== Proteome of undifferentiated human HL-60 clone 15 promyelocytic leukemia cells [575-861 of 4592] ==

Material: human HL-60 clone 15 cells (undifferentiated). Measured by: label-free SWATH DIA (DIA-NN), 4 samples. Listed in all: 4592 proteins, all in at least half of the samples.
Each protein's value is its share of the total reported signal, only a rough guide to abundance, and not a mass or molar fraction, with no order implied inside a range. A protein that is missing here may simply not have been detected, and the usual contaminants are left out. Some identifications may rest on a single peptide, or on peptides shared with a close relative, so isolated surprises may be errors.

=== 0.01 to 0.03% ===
Symbol,Protein
AARS1,"Alanine--tRNA ligase, cytoplasmic"
ABCB10,"ATP-binding cassette sub-family B member 10, mitochondrial"
ACTBL2,Beta-actin-like protein 2
ACTL6A,Actin-like protein 6A
ACTN1,Alpha-actinin-1
ADK,Adenosine kinase
ADPGK,ADP-dependent glucokinase
AIF1,Allograft inflammatory factor 1
AIMP2,Aminoacyl tRNA synthase complex-interacting multifunctional protein 2
AKR1A1,Aldo-keto reductase family 1 member A1
AKR1E2,"1,5-anhydro-D-fructose reductase"
ANXA7,Annexin A7
API5,Apoptosis inhibitor 5
APOE,Apolipoprotein E
ARCN1,Coatomer subunit delta
ARHGEF1,Rho guanine nucleotide exchange factor 1
ATAD3A,ATPase family AAA domain-containing protein 3A
ATP2A2/ATP2A3,Sarcoplasmic/endoplasmic reticulum calcium ATPase 2
ATP5ME,"ATP synthase F(0) complex subunit e, mitochondrial"
ATP5PB,"ATP synthase peripheral stalk subunit b, mitochondrial"
B2M,Beta-2-microglobulin
BASP1,Brain acid soluble protein 1
BUB3,Mitotic checkpoint protein BUB3
CAND1,Cullin-associated NEDD8-dissociated protein 1
CAPN1,Calpain-1 catalytic subunit
CBX3,Chromobox protein homolog 3
CCAR2,Cell cycle and apoptosis regulator protein 2
CCT6B,T-complex protein 1 subunit zeta-2
CD151,CD151 antigen
CD44,CD44 antigen
CDC42,Cell division control protein 42 homolog
CDV3,Protein CDV3 homolog
CEACAM1/CEACAM8,Cell adhesion molecule CEACAM1
CEACAM6,Cell adhesion molecule CEACAM6
CENPF,Centromere protein F
CEPT1,Choline/ethanolaminephosphotransferase 1
CLNS1A,Methylosome subunit pICln
CLTCL1/CLTC,Clathrin heavy chain 2
CMPK1,UMP-CMP kinase
CNN2,Calponin-2
CNPY2,Protein canopy homolog 2
COPB2,Coatomer subunit beta'
COPG1,Coatomer subunit gamma-1
COPZ1,Coatomer subunit zeta-1
COX5A,"Cytochrome c oxidase subunit 5A, mitochondrial"
COX5B,"Cytochrome c oxidase subunit 5B, mitochondrial"
COX6B1,Cytochrome c oxidase subunit 6B1
COX6C,Cytochrome c oxidase subunit 6C
COX7C,"Cytochrome c oxidase subunit 7C, mitochondrial"
CPNE1,Copine-1
CRKL,Crk-like protein
CSE1L,Exportin-2
CSK,Tyrosine-protein kinase CSK
CST7,Cystatin-F
CSTB,Cystatin-B
CYB5R3,NADH-cytochrome b5 reductase 3
CYBB,NADPH oxidase 2
CYC1,"Cytochrome c1, heme protein, mitochondrial"
CYP51A1,Lanosterol 14-alpha demethylase
CYRIA/CYRIB,CYFIP-related Rac1 interactor A
DAZAP1,DAZ-associated protein 1
DCXR,L-xylulose reductase
DDB1,DNA damage-binding protein 1
DDX1,ATP-dependent RNA helicase DDX1
DDX18,ATP-dependent RNA helicase DDX18
DDX39B,Spliceosome RNA helicase DDX39B
DHCR24,Delta(24)-sterol reductase
DHRS7,Dehydrogenase/reductase SDR family member 7
DIAPH1,Protein diaphanous homolog 1
DKC1,H/ACA ribonucleoprotein complex subunit DKC1
DLAT,"Dihydrolipoyllysine-residue acetyltransferase component of pyruvate dehydrogenase complex, mitochondrial"
DLD,"Dihydrolipoyl dehydrogenase, mitochondrial"
DNAJC3,DnaJ homolog subfamily C member 3
DNAJC8,DnaJ homolog subfamily C member 8
DOCK2,Dedicator of cytokinesis protein 2
DTYMK,Thymidylate kinase
EBP,"3-beta-hydroxysteroid-Delta(8),Delta(7)-isomerase"
ECHS1,"Enoyl-CoA hydratase, mitochondrial"
EEF1E1,Eukaryotic translation elongation factor 1 epsilon-1
EFHD2,EF-hand domain-containing protein D2
EIF1AX,"Eukaryotic translation initiation factor 1A, X-chromosomal"
EIF3A,Eukaryotic translation initiation factor 3 subunit A
EIF3B,Eukaryotic translation initiation factor 3 subunit B
EIF3F,Eukaryotic translation initiation factor 3 subunit F
EIF3K,Eukaryotic translation initiation factor 3 subunit K
EIF3L,Eukaryotic translation initiation factor 3 subunit L
EIF4B,Eukaryotic translation initiation factor 4B
EIF4E,Eukaryotic translation initiation factor 4E
EIF5,Eukaryotic translation initiation factor 5
EIF5B,Eukaryotic translation initiation factor 5B
EPRS1,Bifunctional glutamate/proline--tRNA ligase
ERO1A,ERO1-like protein alpha
EWSR1,RNA-binding protein EWS
FAH,Fumarylacetoacetase
FARSB,Phenylalanine--tRNA ligase beta subunit
FH,"Fumarate hydratase, mitochondrial"
G3BP1,Ras GTPase-activating protein-binding protein 1
GATD3,"Glutamine amidotransferase-like class 1 domain-containing protein 3, mitochondrial"
GET3,ATPase GET3
GMFG,Glia maturation factor gamma
GNPDA1,Glucosamine-6-phosphate deaminase 1
GNS,N-acetylglucosamine-6-sulfatase
GRB2,Growth factor receptor-bound protein 2
GRK2,Beta-adrenergic receptor kinase 1
GTF2I,General transcription factor II-I
GYG1,Glycogenin-1
HEXA,Beta-hexosaminidase subunit alpha
HINT1,Adenosine 5'-monophosphoramidase HINT1
HK2/HK3,Hexokinase-2
HM13,Signal peptide peptidase
HNRNPUL2,Heterogeneous nuclear ribonucleoprotein U-like protein 2
HP1BP3,Heterochromatin protein 1-binding protein 3
HPRT1,Hypoxanthine-guanine phosphoribosyltransferase
HSD17B11,Estradiol 17-beta-dehydrogenase 11
HSPH1,Heat shock protein 105 kDa
HYOU1,Hypoxia up-regulated protein 1
IARS1,"Isoleucine--tRNA ligase, cytoplasmic"
ITGB5,Integrin beta-5
ITPA,Inosine triphosphate pyrophosphatase
KCNAB2,Voltage-gated potassium channel subunit beta-2
LAMTOR3,Ragulator complex protein LAMTOR3
LARP1,La-related protein 1
LARS1,"Leucine--tRNA ligase, cytoplasmic"
LMNB2,Lamin-B2
LONP1,"Lon protease homolog, mitochondrial"
LPCAT2,Lysophosphatidylcholine acyltransferase 2
LSM4,U6 snRNA-associated Sm-like protein LSm4
LSM6,U6 snRNA-associated Sm-like protein LSm6
LSM7,U6 snRNA-associated Sm-like protein LSm7
LSM8,U6 snRNA-associated Sm-like protein LSm8
LSP1,Lymphocyte-specific protein 1
LSS,Lanosterol synthase
LTA4H,Leukotriene A-4 hydrolase
LUC7L2,Putative RNA-binding protein Luc7-like 2
M6PR,Cation-dependent mannose-6-phosphate receptor
MAD2L1,Mitotic spindle assembly checkpoint protein MAD2A
MAN2B1,Lysosomal alpha-mannosidase
MAPK1,Mitogen-activated protein kinase 1
MAPK14,Mitogen-activated protein kinase 14
MAPK3/MAPK1/FLT4,Mitogen-activated protein kinase 3
MAPRE1,Microtubule-associated protein RP/EB family member 1
MARS1,"Methionine--tRNA ligase, cytoplasmic"
MAT2B,Methionine adenosyltransferase 2 subunit beta
MATR3,Matrin-3
ME2,"NAD-dependent malic enzyme, mitochondrial"
MGST2,Microsomal glutathione S-transferase 2
MRPL12,Large ribosomal subunit protein bL12m
MRTO4,mRNA turnover protein 4 homolog
MT-ATP6,ATP synthase F(0) complex subunit a
MTPN,Myotrophin
MYH7B/MYH3/MYH9/…,Myosin-7B
MYO1G,Unconventional myosin-Ig
NACA,"Nascent polypeptide-associated complex subunit alpha, muscle-specific form"
NANS,N-acetylneuraminate-9-phosphate synthase
NAP1L4,Nucleosome assembly protein 1-like 4
NAPA,Alpha-soluble NSF attachment protein
NAT10,RNA cytidine acetyltransferase
NDUFA4,Cytochrome c oxidase subunit NDUFA4
NDUFB4,NADH dehydrogenase [ubiquinone] 1 beta subcomplex subunit 4
NEDD8,Ubiquitin-like protein NEDD8
NIPSNAP3A,Protein NipSnap homolog 3A
NOLC1,Nucleolar and coiled-body phosphoprotein 1
NOP56,Nucleolar protein 56
NOP58,Nucleolar protein 58
NPC2,NPC intracellular cholesterol transporter 2
NSDHL,"Sterol-4-alpha-carboxylate 3-dehydrogenase, decarboxylating"
NSF,Vesicle-fusing ATPase
NUCB2,Nucleobindin-2
NUP205,Nuclear pore complex protein Nup205
PABPN1,Polyadenylate-binding protein 2
PAFAH1B3,Platelet-activating factor acetylhydrolase IB subunit alpha1
PCMT1,Protein-L-isoaspartate(D-aspartate) O-methyltransferase
PDAP1,28 kDa heat- and acid-stable phosphoprotein
PDCD5,Programmed cell death protein 5
PDHA1,"Pyruvate dehydrogenase E1 component subunit alpha, somatic form, mitochondrial"
PDHB,"Pyruvate dehydrogenase E1 component subunit beta, mitochondrial"
PFDN2,Prefoldin subunit 2
PFKL,"ATP-dependent 6-phosphofructokinase, liver type"
PFKM/PFKL/PFKP,"ATP-dependent 6-phosphofructokinase, muscle type"
PGLS,6-phosphogluconolactonase
PGM2,Phosphopentomutase
PGRMC2,Membrane-associated progesterone receptor component 2
PPA2,"Inorganic pyrophosphatase 2, mitochondrial"
PPP1CB,Serine/threonine-protein phosphatase PP1-beta catalytic subunit
PPP2CB/PPP2CA,Serine/threonine-protein phosphatase 2A catalytic subunit beta isoform
PPP2R1A,Serine/threonine-protein phosphatase 2A 65 kDa regulatory subunit A alpha isoform
PPP3CA,Protein phosphatase 3 catalytic subunit alpha
PRCP,Lysosomal Pro-X carboxypeptidase
PSMB4,Proteasome subunit beta type-4
PSMB7,Proteasome subunit beta type-7
PSMC3,26S proteasome regulatory subunit 6A
PSMD11,26S proteasome non-ATPase regulatory subunit 11
PSMD12,26S proteasome non-ATPase regulatory subunit 12
PSMD7,26S proteasome non-ATPase regulatory subunit 7
PSME3,Proteasome activator complex subunit 3
PSMG1,Proteasome assembly chaperone 1
PTPRC,Receptor-type tyrosine-protein phosphatase C
RAB18,Ras-related protein Rab-18
RAB21,Ras-related protein Rab-21
RAB27B/RAB27A,Ras-related protein Rab-27B
RAB3C,Ras-related protein Rab-3C
RALA/RALB,Ras-related protein Ral-A
RANBP6,Ran-binding protein 6
RARS1,"Arginine--tRNA ligase, cytoplasmic"
RBM14,RNA-binding protein 14
RBM3,RNA-binding protein 3
RBM8A,RNA-binding protein 8A
RBMX,"RNA-binding motif protein, X chromosome"
RBX1,E3 ubiquitin-protein ligase RBX1
RNASET2,Ribonuclease T2
RNPEP,Aminopeptidase B
RNPS1,RNA-binding protein with serine-rich domain 1
RO60,RNA-binding protein RO60
RPA3,Replication protein A 14 kDa subunit
RPIA,Ribose-5-phosphate isomerase
RPL37A,Large ribosomal subunit protein eL43
RPS17,Small ribosomal subunit protein eS17
RPS23,Small ribosomal subunit protein uS12
RTCB,RNA-splicing ligase RtcB homolog
SAFB2/SAFB,Scaffold attachment factor B2
SAP18,Histone deacetylase complex subunit SAP18
SARNP,SAP domain-containing ribonucleoprotein
SCD,Stearoyl-CoA desaturase
SEC11A,Signal peptidase complex catalytic subunit SEC11A
SEC22B,Vesicle-trafficking protein SEC22b
SEC61B,Protein transport protein Sec61 subunit beta
SEPTIN7,Septin-7
SF3A1,Splicing factor 3A subunit 1
SF3B1,Splicing factor 3B subunit 1
SF3B3,Splicing factor 3B subunit 3
SFN,14-3-3 protein sigma
SHOC2,Leucine-rich repeat protein SHOC-2
SLC25A4/SLC25A6,ADP/ATP translocase 1
SLC2A3/SLC2A14,"Solute carrier family 2, facilitated glucose transporter member 3"
SLC43A3,Equilibrative nucleobase transporter 1
SLC7A1,High affinity cationic amino acid transporter 1
SLIRP,"SRA stem-loop-interacting RNA-binding protein, mitochondrial"
SNRPA,U1 small nuclear ribonucleoprotein A
SNRPA1,U2 small nuclear ribonucleoprotein A'
SNRPF,Small nuclear ribonucleoprotein F
SNRPGP15/SNRPG,Putative small nuclear ribonucleoprotein G-like protein 15
SPCS3,Signal peptidase complex subunit 3
SRGN,Serglycin
SRP68,Signal recognition particle subunit SRP68
SRPRB,Signal recognition particle receptor subunit beta
SRSF11,Serine/arginine-rich splicing factor 11
SRSF6,Serine/arginine-rich splicing factor 6
SRSF9,Serine/arginine-rich splicing factor 9
STT3B,Dolichyl-diphosphooligosaccharide--protein glycosyltransferase subunit STT3B
SYNGR1,Synaptogyrin-1
TAF15,TATA-binding protein-associated factor 2N
TARDBP,TAR DNA-binding protein 43
TBCA,Tubulin-specific chaperone A
TFAM,"Transcription factor A, mitochondrial"
THRAP3,Thyroid hormone receptor-associated protein 3
TIMM13,Mitochondrial import inner membrane translocase subunit Tim13
TMCO1,Calcium load-activated calcium channel
TMED5,Transmembrane emp24 domain-containing protein 5
TMEM33,Transmembrane protein 33
TMEM97,Sigma intracellular receptor 2
TOMM40,Mitochondrial import receptor subunit TOM40 homolog
TOMM70,Mitochondrial import receptor subunit TOM70
TOP1,DNA topoisomerase 1
TOP2B,DNA topoisomerase 2-beta
TPD52L2,Tumor protein D54
TPM2/TPM4,Tropomyosin beta chain
TPM4,Tropomyosin alpha-4 chain
TSN,Translin
TXNDC12,Thioredoxin domain-containing protein 12
TXNRD1,"Thioredoxin reductase 1, cytoplasmic"
UBA6,Ubiquitin-like modifier-activating enzyme 6
UBE2M,NEDD8-conjugating enzyme Ubc12
UBE2V2,Ubiquitin-conjugating enzyme E2 variant 2
UGGT1,UDP-glucose:glycoprotein glucosyltransferase 1
UNC13D,Protein unc-13 homolog D
UQCRC1,"Cytochrome b-c1 complex subunit 1, mitochondrial"
USO1,General vesicular transport factor p115
VARS1,Valine--tRNA ligase
VASP,Vasodilator-stimulated phosphoprotein
VCL,Vinculin
VRK1,Serine/threonine-protein kinase VRK1
VWA8,von Willebrand factor A domain-containing protein 8
WARS1,"Tryptophan--tRNA ligase, cytoplasmic"
XPO1,Exportin-1
YARS1,"Tyrosine--tRNA ligase, cytoplasmic"
YBX1,Y-box-binding protein 1
ZYX,Zyxin